**MSMEG_0741 Luciferase-like domain-containing protein, Mycolicibacterium smegmatis**

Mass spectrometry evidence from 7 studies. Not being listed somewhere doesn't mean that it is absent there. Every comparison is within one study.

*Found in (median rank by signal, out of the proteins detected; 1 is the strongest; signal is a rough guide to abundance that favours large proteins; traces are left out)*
* cultured cells	#410 of 2800 (7 studies, 260 to 880)

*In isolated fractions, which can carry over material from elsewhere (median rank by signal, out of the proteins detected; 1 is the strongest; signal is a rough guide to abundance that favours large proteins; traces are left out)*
* cultured cells, ribosomes	#530 of 3100 (1 study)

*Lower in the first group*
* ΔaltRP deletion vs ΔaltRP complemented with the altRP operon, zinc-limited — cell lysates of Mycolicibacterium smegmatis mc2155 cultured in Sauton's medium without zinc supplementation — 2× (n=5)